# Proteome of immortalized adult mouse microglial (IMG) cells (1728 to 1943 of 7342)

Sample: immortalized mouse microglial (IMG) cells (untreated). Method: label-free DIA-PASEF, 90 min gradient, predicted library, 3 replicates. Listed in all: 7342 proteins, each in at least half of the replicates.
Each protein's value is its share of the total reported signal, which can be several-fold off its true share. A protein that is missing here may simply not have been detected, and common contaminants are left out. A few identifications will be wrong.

1728. Calcium-binding protein 39 (Cab39) [Q06138]: 0.011%
1729. Acetyl-CoA carboxylase 1 (Acaca) [Q5SWU9]: 0.011%
1730. AP-2 complex subunit sigma (Ap2s1) [P62743]: 0.011%
1731. Peptidyl-prolyl cis-trans isomerase FKBP5 (Fkbp5) [Q64378]: 0.011%
1732. Protein NDRG3 (Ndrg3) [Q9QYF9]: 0.011%
1733. N-acetylglucosamine-6-sulfatase (Gns) [Q8BFR4]: 0.011%
1734. General transcription factor 3C polypeptide 4 (Gtf3c4) [Q8BMQ2]: 0.011%
1735. Large ribosomal subunit protein uL1m (Mrpl1) [Q99N96]: 0.011%
1736. Sulfide:quinone oxidoreductase, mitochondrial (Sqor) [Q9R112]: 0.011%
1737. Syntaxin-4 (Stx4) [P70452]: 0.011%
1738. Protein CDV3 (Cdv3) [Q4VAA2]: 0.011%
1739. Pre-mRNA-splicing factor CWC22 homolog (Cwc22) [Q8C5N3]: 0.011%
1740. Nucleoporin 205 (Nup205) [A0A0J9YUD5]: 0.011%
1741. Signal peptidase complex subunit 3 (Spcs3) [Q6ZWQ7]: 0.011%
1742. Peptidyl-prolyl cis-trans isomerase FKBP11 (Fkbp11) [Q9D1M7]: 0.011%
1743. Protein-tyrosine kinase 2-beta (Ptk2b) [Q9QVP9]: 0.011%
1744. Vacuolar protein sorting-associated protein 11 homolog (Vps11) [Q91W86]: 0.011%
1745. Serine/threonine-protein phosphatase CPPED1 (Cpped1) [Q8BFS6]: 0.011%
1746. Chromobox protein homolog 1 (Cbx1) [P83917]: 0.011%
1747. Mitochondrial proton/calcium exchanger protein (Letm1) [Q9Z2I0]: 0.011%
1748. LRP chaperone MESD (Mesd) [Q9ERE7]: 0.011%
1749. Nucleoporin Nup43 (Nup43) [P59235]: 0.011%
1750. Phosphoribosyl pyrophosphate synthase-associated protein 2 (Prpsap2) [Q8R574]: 0.011%
1751. GPI-anchor transamidase component PIGT (Pigt) [Q8BXQ2]: 0.011%
1752. RNA 3'-terminal phosphate cyclase-like protein (Rcl1) [Q9JJT0]: 0.011%
1753. Ubiquitin carboxyl-terminal hydrolase isozyme L1 (Uchl1) [Q9R0P9]: 0.011%
1754. Mitotic spindle assembly checkpoint protein MAD2A (Mad2l1) [Q9Z1B5]: 0.011%
1755. Methionine aminopeptidase 1 (Metap1) [Q8BP48]: 0.011%
1756. Proteasome subunit beta type-8 (Psmb8) [P28063]: 0.011%
1757. Transcription elongation factor SPT5 (Supt5h) [O55201]: 0.011%
1758. Phosphatidylinositol transfer protein alpha isoform (Pitpna) [P53810]: 0.011%
1759. Glycogenin-1 (Gyg1) [Q9R062]: 0.011%
1760. Protein PALS2 (Pals2) [Q9JLB0]: 0.011%
1761. DNA-directed RNA polymerases I, II, and III subunit RPABC4 (Polr2k) [Q63871]: 0.011%
1762. Pogo transposable element with ZNF domain (Pogz) [Q8BZH4]: 0.011%
1763. Large ribosomal subunit protein uL13m (Mrpl13) [Q9D1P0]: 0.011%
1764. GEM-interacting protein (Gmip) [Q6PGG2]: 0.011%
1765. Nuclear protein localization protein 4 homolog (Nploc4) [P60670]: 0.011%
1766. Scaffold protein ILK (Ilk) [O55222]: 0.011%
1767. Rabankyrin-5 (Ankfy1) [Q810B6]: 0.011%
1768. Protein FAM3C (Fam3c) [Q91VU0]: 0.011%
1769. Transcriptional repressor CTCF (Ctcf) [Q61164]: 0.011%
1770. Large ribosomal subunit protein mL37 (Mrpl37) [Q921S7]: 0.011%
1771. Polyglutamine-binding protein 1 (Pqbp1) [Q91VJ5]: 0.011%
1772. Cleavage stimulation factor subunit 1 (Cstf1) [Q99LC2]: 0.011%
1773. Acylglycerol kinase, mitochondrial (Agk) [Q9ESW4]: 0.011%
1774. Syntaxin-binding protein 2 (Stxbp2) [Q64324]: 0.011%
1775. Phosphatidylinositol 5-phosphate 4-kinase type-2 beta (Pip4k2b) [Q80XI4]: 0.011%
1776. Small ribosomal subunit protein mS34 (Mrps34) [Q9JIK9]: 0.011%
1777. Testis-expressed protein 10 (Tex10) [Q3URQ0]: 0.011%
1778. Replication factor C subunit 1 (Rfc1) [P35601]: 0.011%
1779. Cytochrome b-245 chaperone 1 (Cybc1) [Q3TYS2]: 0.011%
1780. Tissue alpha-L-fucosidase (Fuca1) [Q99LJ1]: 0.011%
1781. Ribosome biogenesis protein NSA2 homolog (Nsa2) [Q9CR47]: 0.011%
1782. Mitochondrial glutamate carrier 1 (Slc25a22) [Q9D6M3]: 0.011%
1783. Serine palmitoyltransferase 2 (Sptlc2) [P97363]: 0.011%
1784. Inosine-5'-monophosphate dehydrogenase 1 (Impdh1) [P50096]: 0.011%
1785. N-alpha-acetyltransferase 10 (Naa10) [Q9QY36]: 0.011%
1786. Spermine synthase (Sms) [P97355]: 0.011%
1787. CD63 antigen (Cd63) [P41731]: 0.011%
1788. Protein IWS1 homolog (Iws1) [Q8C1D8]: 0.011%
1789. RIKEN cDNA 1700037H04 gene (1700037H04Rik) [F8WIU1]: 0.011%
1790. Lysine-rich nucleolar protein 1 (Knop1) [Q9Z2Q2]: 0.011%
1791. Bifunctional coenzyme A synthase (Coasy) [Q9DBL7]: 0.011%
1792. High mobility group protein HMG-I/HMG-Y (Hmga1) [P17095]: 0.011%
1793. Exosome complex exonuclease RRP44 (Dis3) [Q9CSH3]: 0.011%
1794. SUN domain-containing protein 2 (Sun2) [Q8BJS4]: 0.011%
1795. Small ribosomal subunit protein mS29 (Dap3) [Q9ER88]: 0.01%
1796. Protein farnesyltransferase subunit beta (Fntb) [Q8K2I1]: 0.01%
1797. Sentrin-specific protease 1 (Senp1) [P59110]: 0.01%
1798. Proteasome adapter and scaffold protein ECM29 (Ecpas) [Q6PDI5]: 0.01%
1799. Rho guanine nucleotide exchange factor 2 (Arhgef2) [Q60875]: 0.01%
1800. Small ribosomal subunit protein mS27 (Mrps27) [Q8BK72]: 0.01%
1801. Nuclear pore complex protein Nup107 (Nup107) [Q8BH74]: 0.01%
1802. Lysophosphatidic acid phosphatase type 6 (Acp6) [Q8BP40]: 0.01%
1803. U3 small nucleolar RNA-associated protein 14 homolog A (Utp14a) [Q640M1]: 0.01%
1804. A-kinase anchor protein 8 (Akap8) [Q9DBR0]: 0.01%
1805. Maestro heat-like repeat-containing protein family member 1 (Mroh1) [E0CZ22]: 0.01%
1806. Peptidyl-prolyl cis-trans isomerase H (Ppih) [Q9D868]: 0.01%
1807. Beta-arrestin-2 (Arrb2) [Q91YI4]: 0.01%
1808. HIRA-interacting protein 3 (Hirip3) [Q8BLH7]: 0.01%
1809. Integrin-linked kinase-associated serine/threonine phosphatase 2C (Ilkap) [Q8R0F6]: 0.01%
1810. Osteoclast-stimulating factor 1 (Ostf1) [Q62422]: 0.01%
1811. Serine/arginine-rich splicing factor 9 (Srsf9) [Q9D0B0]: 0.01%
1812. Ribonucleoprotein PTB-binding 1 (Raver1) [Q9CW46]: 0.01%
1813. Large subunit GTPase 1 homolog (Lsg1) [Q3UM18]: 0.01%
1814. NADH-ubiquinone oxidoreductase chain 1 (Mtnd1) [P03888]: 0.01%
1815. Napsin-A (Napsa) [O09043]: 0.01%
1816. KH homology domain-containing protein 4 (Khdc4) [Q3TCX3]: 0.01%
1817. Protein ELYS (Ahctf1) [Q8CJF7]: 0.01%
1818. Arf-GAP with coiled-coil, ANK repeat and PH domain-containing protein 2 (Acap2) [Q6ZQK5]: 0.01%
1819. COP9 signalosome complex subunit 6 (Cops6) [O88545]: 0.01%
1820. ATP-dependent clpX-like chaperone, mitochondrial (Clpx) [Q9JHS4]: 0.01%
1821. Transcription factor A, mitochondrial (Tfam) [P40630]: 0.01%
1822. Protein O-glucosyltransferase 1 (Poglut1) [Q8BYB9]: 0.01%
1823. Coatomer subunit zeta-1 (Copz1) [P61924]: 0.01%
1824. Neutrophil cytosol factor 4 (Ncf4) [P97369]: 0.01%
1825. Vasodilator-stimulated phosphoprotein (Vasp) [P70460]: 0.01%
1826. Tyrosine-protein phosphatase non-receptor type 11 (Ptpn11) [P35235]: 0.01%
1827. SLAM family member 5 (Cd84) [Q18PI6]: 0.01%
1828. Protein ZNRD2 (Znrd2) [P56873]: 0.01%
1829. Cytoplasmic aconitate hydratase (Aco1) [P28271]: 0.01%
1830. MARCKS-related protein (Marcksl1) [P28667]: 0.01%
1831. Phospholipid hydroperoxide glutathione peroxidase GPX4 (Gpx4) [O70325]: 0.01%
1832. Fatty acid CoA ligase Acsl3 (Acsl3) [Q9CZW4]: 0.01%
1833. Eukaryotic translation elongation factor 1 epsilon-1 (Eef1e1) [Q9D1M4]: 0.01%
1834. Mitochondrial 10-formyltetrahydrofolate dehydrogenase (Aldh1l2) [Q8K009]: 0.01%
1835. Calcium/calmodulin-dependent protein kinase type II subunit gamma (Camk2g) [Q923T9]: 0.01%
1836. Na(+)/H(+) exchange regulatory cofactor NHE-RF1 (Nherf1) [P70441]: 0.01%
1837. EF-hand domain-containing protein D2 (Efhd2) [Q9D8Y0]: 0.01%
1838. Spliceosome associated factor 3, U4/U6 recycling protein (Sart3) [Q9JLI8]: 0.01%
1839. Dipeptidyl peptidase 3 (Dpp3) [Q99KK7]: 0.01%
1840. NADH dehydrogenase [ubiquinone] iron-sulfur protein 3, mitochondrial (Ndufs3) [Q9DCT2]: 0.01%
1841. Serine/threonine-protein phosphatase PGAM5, mitochondrial (Pgam5) [Q8BX10]: 0.01%
1842. m7GpppX diphosphatase (Dcps) [Q9DAR7]: 0.01%
1843. Voltage-gated monoatomic cation channel TMEM109 (Tmem109) [Q3UBX0]: 0.01%
1844. Protein kinase C and casein kinase substrate in neurons protein 2 (Pacsin2) [Q9WVE8]: 0.01%
1845. Vacuolar protein sorting-associated protein 26B (Vps26b) [Q8C0E2]: 0.01%
1846. Complement component receptor 1-like protein (Cr1l) [Q64735]: 0.01%
1847. Ras-related protein Ral-A (Rala) [P63321]: 0.01%
1848. Mannosyl-oligosaccharide glucosidase (Mogs) [Q80UM7]: 0.01%
1849. Lysophospholipid acyltransferase 5 (Lpcat3) [Q91V01]: 0.01%
1850. Lysophosphatidylserine lipase ABHD12 (Abhd12) [Q99LR1]: 0.01%
1851. Argininosuccinate lyase (Asl) [Q91YI0]: 0.01%
1852. Proline-, glutamic acid- and leucine-rich protein 1 (Pelp1) [Q9DBD5]: 0.01%
1853. alpha-1,2-Mannosidase (Man1c1) [Q6NXK9]: 0.01%
1854. Translation initiation factor eIF2B subunit delta (Eif2b4) [Q61749]: 0.01%
1855. Leucine-rich repeat-containing protein 47 (Lrrc47) [Q505F5]: 0.01%
1856. Stearoyl-CoA desaturase 2 (Scd2) [P13011]: 0.01%
1857. Glycogen [starch] synthase, muscle (Gys1) [Q9Z1E4]: 0.01%
1858. Signal-transducing adaptor protein 1 (Stap1) [Q9JM90]: 0.01%
1859. Caspase-1 (Casp1) [P29452]: 0.01%
1860. Neurolysin, mitochondrial (Nln) [Q91YP2]: 0.01%
1861. U3 small nucleolar ribonucleoprotein protein IMP3 (Imp3) [Q921Y2]: 0.01%
1862. Delta-1-pyrroline-5-carboxylate dehydrogenase, mitochondrial (Aldh4a1) [Q8CHT0]: 0.01%
1863. Translin-associated protein X (Tsnax) [Q9QZE7]: 0.01%
1864. Transmembrane protein 33 (Tmem33) [Q9CR67]: 0.01%
1865. Ribonuclease P protein subunit p25-like protein (Rpp25l) [Q99JH1]: 0.01%
1866. Peptidyl-prolyl cis-trans isomerase G (Ppig) [A2AR02]: 0.01%
1867. Glutaredoxin-1 (Glrx) [Q9QUH0]: 0.01%
1868. Mitochondrial inner membrane protein OXA1L (Oxa1l) [Q8BGA9]: 0.01%
1869. Zinc finger CCCH domain-containing protein 18 (Zc3h18) [Q0P678]: 0.01%
1870. Arf-GAP domain and FG repeat-containing protein 1 (Agfg1) [Q8K2K6]: 0.01%
1871. Gem-associated protein 5 (Gemin5) [Q8BX17]: 0.01%
1872. Charged multivesicular body protein 1B1 (Chmp1b1) [Q99LU0]: 0.01%
1873. H/ACA ribonucleoprotein complex subunit 2 (Nhp2) [Q9CRB2]: 0.01%
1874. Cystatin-C (Cst3) [P21460]: 0.01%
1875. Omega-amidase NIT2 (Nit2) [Q9JHW2]: 0.01%
1876. Replication factor C subunit 2 (Rfc2) [Q9WUK4]: 0.01%
1877. Ubiquitin carboxyl-terminal hydrolase 9X (Usp9x) [P70398]: 0.01%
1878. Nuclear receptor coactivator 5 (Ncoa5) [Q91W39]: 0.01%
1879. Epididymis-specific alpha-mannosidase (Man2b2) [O54782]: 0.01%
1880. AP-2 complex subunit alpha-2 (Ap2a2) [P17427]: 0.01%
1881. DNA ligase 3 (Lig3) [P97386]: 0.01%
1882. Macrophage-expressed gene 1 protein (Mpeg1) [A1L314]: 0.01%
1883. BRO1 domain-containing protein BROX (Brox) [Q8K2Q7]: 0.01%
1884. Elongator complex protein 1 (Elp1) [Q7TT37]: 0.01%
1885. THUMP domain-containing protein 1 (Thumpd1) [Q99J36]: 0.01%
1886. High mobility group protein HMGI-C (Hmga2) [P52927]: 0.01%
1887. Ubiquitin-like modifier-activating enzyme 5 (Uba5) [Q8VE47]: 0.01%
1888. Ubiquitin carboxyl-terminal hydrolase 39 (Usp39) [Q3TIX9]: 0.01%
1889. Vacuolar protein sorting-associated protein 41 homolog (Vps41) [Q5KU39]: 0.01%
1890. Endoribonuclease Dicer (Dicer1) [Q8R418]: 0.01%
1891. Polymerase delta-interacting protein 2 (Poldip2) [Q91VA6]: 0.01%
1892. Isobutyryl-CoA dehydrogenase, mitochondrial (Acad8) [Q9D7B6]: 0.01%
1893. Large ribosomal subunit protein uL3m (Mrpl3) [Q99N95]: 0.01%
1894. Sister chromatid cohesion protein PDS5 homolog A (Pds5a) [Q6A026]: 0.01%
1895. Aladin (Aaas) [P58742]: 0.01%
1896. Torsin-1A-interacting protein 1 (Tor1aip1) [Q921T2]: 0.01%
1897. NADPH:adrenodoxin oxidoreductase, mitochondrial (Fdxr) [Q61578]: 0.0099%
1898. Epidermal growth factor receptor kinase substrate 8 (Eps8) [Q08509]: 0.0099%
1899. Dynactin subunit 1 (Dctn1) [O08788]: 0.0099%
1900. Prostaglandin reductase 1 (Ptgr1) [Q91YR9]: 0.0099%
1901. Cysteine desulfurase (Nfs1) [Q9Z1J3]: 0.0099%
1902. Twinfilin-2 (Twf2) [Q9Z0P5]: 0.0099%
1903. Aspartate--tRNA ligase, mitochondrial (Dars2) [Q8BIP0]: 0.0099%
1904. Mannose-6-phosphate isomerase (Mpi) [Q924M7]: 0.0099%
1905. NADP-dependent malic enzyme (Me1) [P06801]: 0.0099%
1906. Replication factor C subunit 5 (Rfc5) [Q9D0F6]: 0.0099%
1907. Prenylcysteine oxidase 1 (Pcyox1) [Q9CQF9]: 0.0099%
1908. Probable ATP-dependent RNA helicase DDX10 (Ddx10) [Q80Y44]: 0.0099%
1909. Peroxisomal acyl-coenzyme A oxidase 3 (Acox3) [Q9EPL9]: 0.0098%
1910. AH receptor-interacting protein (Aip) [O08915]: 0.0098%
1911. Putative RNA-binding protein Luc7-like 1 (Luc7l) [Q9CYI4]: 0.0098%
1912. Transformer-2 protein homolog alpha (Tra2a) [Q6PFR5]: 0.0098%
1913. Zinc finger CCCH-type antiviral protein 1 (Zc3hav1) [Q3UPF5]: 0.0098%
1914. NmrA-like family domain-containing protein 1 (Nmral1) [Q8K2T1]: 0.0098%
1915. FUN14 domain-containing protein 2 (Fundc2) [Q9D6K8]: 0.0098%
1916. COP9 signalosome complex subunit 5 (Cops5) [O35864]: 0.0098%
1917. 28S rRNA (uridine-N(3))-methyltransferase (Spout1) [Q3UHX9]: 0.0098%
1918. Hippocalcin-like protein 1 (Hpcal1) [P62748]: 0.0098%
1919. Cell division cycle 5-like protein (Cdc5l) [Q6A068]: 0.0098%
1920. Ataxin-10 (Atxn10) [P28658]: 0.0098%
1921. Ubiquitin-like modifier-activating enzyme 6 (Uba6) [Q8C7R4]: 0.0098%
1922. DNA-directed RNA polymerase I subunit RPA1 (Polr1a) [O35134]: 0.0098%
1923. BRISC and BRCA1-A complex member 1 (Babam1) [Q3UI43]: 0.0098%
1924. Large ribosomal subunit protein uL16m (Mrpl16) [Q99N93]: 0.0098%
1925. RAC-alpha serine/threonine-protein kinase (Akt1) [P31750]: 0.0098%
1926. Thymocyte nuclear protein 1 (Thyn1) [Q91YJ3]: 0.0098%
1927. Nuclear inhibitor of protein phosphatase 1 (Ppp1r8) [Q8R3G1]: 0.0097%
1928. MAP kinase-activated protein kinase 2 (Mapkapk2) [P49138]: 0.0097%
1929. Dihydroorotate dehydrogenase (quinone), mitochondrial (Dhodh) [O35435]: 0.0097%
1930. Serine/threonine-protein kinase 4 (Stk4) [Q9JI11]: 0.0097%
1931. Receptor-type tyrosine-protein phosphatase alpha (Ptpra) [P18052]: 0.0097%
1932. Large ribosomal subunit protein mL62 (Mrpl58) [Q8R035]: 0.0097%
1933. Cystathionine gamma-lyase (Cth) [Q8VCN5]: 0.0097%
1934. 7-dehydrocholesterol reductase (Dhcr7) [O88455]: 0.0097%
1935. Hydroxyacylglutathione hydrolase, mitochondrial (Hagh) [Q99KB8]: 0.0097%
1936. MORC family CW-type zinc finger protein 3 (Morc3) [F7BJB9]: 0.0097%
1937. Nuclear protein MDM1 (Mdm1) [Q9D067]: 0.0097%
1938. Ribosome maturation protein SBDS (Sbds) [P70122]: 0.0097%
1939. Propionyl-CoA carboxylase beta chain, mitochondrial (Pccb) [Q99MN9]: 0.0097%
1940. U6 snRNA-associated Sm-like protein LSm7 (Lsm7) [Q9CQQ8]: 0.0097%
1941. SAM and SH3 domain-containing protein 3 (Sash3) [Q8K352]: 0.0097%
1942. CLIP-associating protein 1 (Clasp1) [Q80TV8]: 0.0097%
1943. PRKR-interacting protein 1 (Prkrip1) [Q9CWV6]: 0.0097%